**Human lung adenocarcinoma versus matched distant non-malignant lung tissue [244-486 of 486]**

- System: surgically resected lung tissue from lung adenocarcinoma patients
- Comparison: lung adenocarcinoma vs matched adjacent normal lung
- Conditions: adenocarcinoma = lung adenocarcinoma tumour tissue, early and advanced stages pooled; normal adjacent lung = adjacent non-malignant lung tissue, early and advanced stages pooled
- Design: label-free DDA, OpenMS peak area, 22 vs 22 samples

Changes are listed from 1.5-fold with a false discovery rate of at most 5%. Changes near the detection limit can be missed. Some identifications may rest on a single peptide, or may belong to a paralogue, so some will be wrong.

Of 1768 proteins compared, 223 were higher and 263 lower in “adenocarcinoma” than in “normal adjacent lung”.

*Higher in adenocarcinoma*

| symbol | factor | consistent replicates |
| --- | --- | --- |
| C1QBP | 2× | 11/12 |
| VDAC1 | 2× | 12/15 |
| HSP90AB1 | 2× | 20/22 |
| PSMB8 | 2× | 15/18 |
| TMED2 | 2× | 17/20 |
| PSMC5 | 2× | 11/12 |
| HNRNPUL2 | 2× | 20/22 |
| XRCC5 | 2× | 21/22 |
| TXNL1 | 2× | 20/22 |
| NAP1L1 | 2× | 18/21 |
| XRCC6 | 1.9× | 19/22 |
| COPB2 | 1.9× | 16/22 |
| HDGF | 1.9× | 19/22 |
| RPL11 | 1.9× | 10/12 |
| RPL29 | 1.9× | 14/17 |
| TYMP | 1.9× | 19/22 |
| KPNB1 | 1.9× | 21/22 |
| SRSF9 | 1.9× | 9/11 |
| CALU | 1.9× | 18/22 |
| RPS5 | 1.9× | 11/14 |
| SRSF1 | 1.9× | 17/22 |
| G3BP2 | 1.9× | 10/11 |
| IRGQ | 1.9× | 8/10 |
| GMPPB | 1.9× | 17/21 |
| CYFIP1 | 1.9× | 16/21 |
| EML4 | 1.9× | 18/21 |
| FUBP1 | 1.9× | 18/20 |
| RPS3A | 1.9× | 17/22 |
| TRIM28 | 1.9× | 18/20 |
| SERBP1 | 1.9× | 17/21 |
| HSPD1 | 1.9× | 20/22 |
| G3BP1 | 1.9× | 15/17 |
| MATR3 | 1.9× | 13/14 |
| SFN | 1.9× | 17/22 |
| DHX9 | 1.9× | 17/20 |
| RBBP4 | 1.8× | 19/22 |
| PCBD1 | 1.8× | 14/19 |
| HDLBP | 1.8× | 14/16 |
| ELOB | 1.8× | 17/19 |
| POSTN | 1.8× | 16/22 |
| MESD | 1.8× | 12/15 |
| NSF | 1.8× | 19/22 |
| GORASP2 | 1.8× | 10/11 |
| ALDOC | 1.8× | 16/21 |
| SF3A3 | 1.8× | 14/16 |
| LDHA | 1.8× | 20/22 |
| KRT8 | 1.8× | 18/22 |
| GANAB | 1.8× | 21/22 |
| NSFL1C | 1.8× | 18/21 |
| PRDX4 | 1.8× | 13/16 |
| PRPF19 | 1.8× | 13/18 |
| CTSA | 1.8× | 14/18 |
| HNRNPU | 1.7× | 20/22 |
| RCN1 | 1.7× | 20/22 |
| CAMK2D | 1.7× | 11/15 |
| SFPQ | 1.7× | 18/21 |
| UFM1 | 1.7× | 14/18 |
| TMA7 | 1.7× | 16/20 |
| MARCKS | 1.7× | 18/22 |
| TARS1 | 1.7× | 12/14 |
| COPB1 | 1.7× | 18/19 |
| NUDT21 | 1.7× | 16/19 |
| RBM8A | 1.7× | 17/22 |
| RACK1 | 1.7× | 18/21 |
| DARS1 | 1.7× | 19/21 |
| RPS7 | 1.7× | 16/19 |
| SF3B2 | 1.7× | 18/21 |
| HSP90B1 | 1.7× | 18/22 |
| APEX1 | 1.7× | 20/21 |
| PYGB | 1.7× | 15/20 |
| CMPK1 | 1.7× | 20/22 |
| KHSRP | 1.7× | 16/22 |
| RPS27A | 1.7× | 16/22 |
| HNRNPD | 1.7× | 17/21 |
| HSPA8 | 1.6× | 20/22 |
| GGA1 | 1.6× | 10/12 |
| TCP1 | 1.6× | 18/22 |
| SRSF7 | 1.6× | 18/21 |
| EIF2S1 | 1.6× | 15/19 |
| HNRNPL | 1.6× | 20/22 |
| MDH2 | 1.6× | 18/22 |
| PSMB1 | 1.6× | 16/19 |
| CCT3 | 1.6× | 18/22 |
| PRKCSH | 1.6× | 18/22 |
| MYDGF | 1.6× | 17/22 |
| NCL | 1.6× | 18/22 |
| SYNCRIP | 1.6× | 18/21 |
| ARPC2 | 1.6× | 19/22 |
| UQCRH | 1.6× | 11/15 |
| PDCD5 | 1.6× | 15/18 |
| NUMA1 | 1.6× | 17/22 |
| MAPRE1 | 1.6× | 18/22 |
| RPSA | 1.6× | 19/22 |
| SDHA | 1.6× | 16/22 |
| PPA1 | 1.6× | 19/22 |
| OTUB1 | 1.5× | 20/22 |
| GPI | 1.5× | 17/22 |
| GNAI3 | 1.5× | 10/13 |
| RPL10A | 1.5× | 17/18 |
| RPL12 | 1.5× | 19/22 |
| PRKAR1A | 1.5× | 18/21 |
| YWHAQ | 1.5× | 17/22 |
| BLVRA | 1.5× | 19/22 |
| RAC2 | 1.5× | 14/20 |
| PDIA3 | 1.5× | 19/22 |

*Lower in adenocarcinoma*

| gene | factor | consistent replicates |
| --- | --- | --- |
| SNX12 | 2.6× | 14/19 |
| SERPINC1 | 2.6× | 22/22 |
| HPX | 2.6× | 21/22 |
| APOC1 | 2.6× | 6/6 |
| ALDH2 | 2.5× | 19/22 |
| PIGR | 2.5× | 16/22 |
| GPX3 | 2.5× | 17/20 |
| GPD1L | 2.4× | 19/20 |
| SERPINA1 | 2.4× | 22/22 |
| DES | 2.4× | 17/20 |
| TF | 2.4× | 21/22 |
| CLEC3B | 2.4× | 11/15 |
| KNG1 | 2.4× | 21/22 |
| NUBP1 | 2.4× | 10/10 |
| APOA4 | 2.4× | 19/22 |
| APOD | 2.4× | 18/22 |
| PON1 | 2.4× | 14/16 |
| PRG3 | 2.4× | 14/16 |
| MYH11 | 2.4× | 17/22 |
| AP2M1 | 2.3× | 16/21 |
| COPS4 | 2.3× | 12/15 |
| CD5L | 2.3× | 14/18 |
| AK1 | 2.3× | 15/19 |
| NEXN | 2.3× | 9/11 |
| SGTA | 2.3× | 14/19 |
| PLG | 2.3× | 19/21 |
| C4B | 2.3× | 19/20 |
| ATP5F1A | 2.3× | 21/22 |
| NES | 2.3× | 18/22 |
| HAGH | 2.3× | 16/20 |
| PEA15 | 2.2× | 17/19 |
| VWF | 2.2× | 18/21 |
| DNAJC9 | 2.2× | 8/9 |
| ALB | 2.2× | 22/22 |
| GYG1 | 2.2× | 14/17 |
| F2 | 2.2× | 19/22 |
| LTA4H | 2.2× | 19/22 |
| AMBP | 2.2× | 17/22 |
| FBN1 | 2.2× | 16/20 |
| COX5A | 2.2× | 11/13 |
| FGB | 2.2× | 17/22 |
| SEPTIN9 | 2.2× | 20/22 |
| MYO1C | 2.2× | 17/22 |
| HSD17B4 | 2.2× | 19/22 |
| HPCAL1 | 2.2× | 8/11 |
| RAB1B | 2.1× | 15/20 |
| DDX5 | 2.1× | 11/11 |
| AGT | 2.1× | 21/22 |
| AFM | 2.1× | 21/22 |
| CPT2 | 2.1× | 11/12 |
| PLBD1 | 2.1× | 21/22 |
| APOE | 2.1× | 19/22 |
| HDGFL2 | 2.1× | 15/19 |
| APOA1 | 2.1× | 20/22 |
| TNS1 | 2.1× | 18/22 |
| SPTA1 | 2.1× | 16/22 |
| MACF1 | 2.1× | 17/22 |
| MSN | 2.1× | 20/22 |
| EPB41L2 | 2.1× | 16/21 |
| YWHAG | 2× | 16/21 |
| TPM3 | 2× | 18/22 |
| SUGT1 | 2× | 8/10 |
| PROS1 | 2× | 13/15 |
| COL14A1 | 2× | 17/22 |
| SNCA | 2× | 14/14 |
| C3 | 2× | 21/22 |
| CAPZA1 | 2× | 17/22 |
| PALM2AKAP2 | 2× | 11/14 |
| CDC42 | 2× | 13/15 |
| DDAH1 | 2× | 18/22 |
| CP | 2× | 22/22 |
| CD59 | 2× | 16/19 |
| GSPT1 | 2× | 13/16 |
| RDX | 2× | 16/18 |
| CAV1 | 2× | 7/7 |
| TJP2 | 1.9× | 14/20 |
| RBP4 | 1.9× | 10/10 |
| PEBP1 | 1.9× | 21/22 |
| SERPINA6 | 1.9× | 15/15 |
| OXCT1 | 1.9× | 16/21 |
| SPTAN1 | 1.9× | 19/22 |
| FGG | 1.9× | 17/22 |
| AKAP12 | 1.9× | 19/22 |
| ANXA4 | 1.9× | 19/22 |
| COL6A2 | 1.9× | 18/22 |
| NID1 | 1.9× | 21/22 |
| RPL32 | 1.9× | 11/15 |
| AOC3 | 1.9× | 8/9 |
| WBP2 | 1.9× | 8/9 |
| SERPINB6 | 1.9× | 15/21 |
| BCAM | 1.8× | 19/22 |
| NARS1 | 1.8× | 12/17 |
| CFH | 1.8× | 19/22 |
| ALAD | 1.8× | 20/22 |
| HPR | 1.8× | 9/12 |
| KYNU | 1.8× | 13/14 |
| IQGAP1 | 1.8× | 19/22 |
| EFEMP1 | 1.8× | 17/22 |
| GLUD1 | 1.8× | 20/21 |
| RPS12 | 1.8× | 16/22 |
| FHL1 | 1.8× | 15/19 |
| SUCLG1 | 1.8× | 18/21 |
| DNAJC3 | 1.8× | 8/10 |
| COL4A1 | 1.8× | 16/18 |
| DCN | 1.7× | 19/21 |
| CYB5R3 | 1.7× | 18/21 |
| ANXA6 | 1.7× | 18/22 |
| ASAH1 | 1.7× | 17/22 |
| IGKC | 1.7× | 16/22 |
| LMNB2 | 1.7× | 20/22 |
| GC | 1.7× | 19/22 |
| F13A1 | 1.7× | 17/22 |
| IGHG2 | 1.7× | 18/22 |
| ASL | 1.7× | 14/20 |
| TPM2 | 1.7× | 17/21 |
| VIM | 1.7× | 21/22 |
| PARVA | 1.7× | 16/19 |
| PDHA1 | 1.6× | 16/20 |
| NPC2 | 1.6× | 16/21 |
| LMO7 | 1.6× | 16/21 |
| AP2B1 | 1.6× | 18/21 |
| LRG1 | 1.6× | 17/18 |
| LAMB1 | 1.6× | 18/22 |
| HNRNPR | 1.6× | 17/22 |
| CAPN1 | 1.6× | 18/22 |
| MECP2 | 1.6× | 19/20 |
| RTRAF | 1.6× | 14/17 |
| ACADVL | 1.6× | 16/22 |
| CAPN2 | 1.6× | 16/22 |
| FLNA | 1.5× | 17/22 |
| ADH5 | 1.5× | 18/22 |
| IGHV3-7 | 1.5× | 17/20 |
| CFB | 1.5× | 17/22 |
| HSPG2 | 1.5× | 18/22 |
| ITGB1 | 1.5× | 19/22 |
| C4BPA | 1.5× | 18/22 |
| ANXA2 | 1.5× | 20/22 |
| TMSB4X | 1.5× | 17/22 |